Rheumatoid factor D5 light chain (V-kappa-3) in Homo sapiens

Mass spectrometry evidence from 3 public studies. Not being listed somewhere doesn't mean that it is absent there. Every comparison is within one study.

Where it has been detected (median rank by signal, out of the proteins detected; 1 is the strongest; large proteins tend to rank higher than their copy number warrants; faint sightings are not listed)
• carotid artery  no. 9 of 370 (1 study)
• colorectal tumor  no. 1700 of 3300 (1 study)
• blood platelets  no. 2300 of 4100 (1 study)

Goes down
• colorectal adenocarcinoma tissue of colorectal cancer patients vs colonic mucosa of colorectal cancer patients; colorectal adenocarcinoma vs matched benign colonic mucosa: 1.6× (n=15)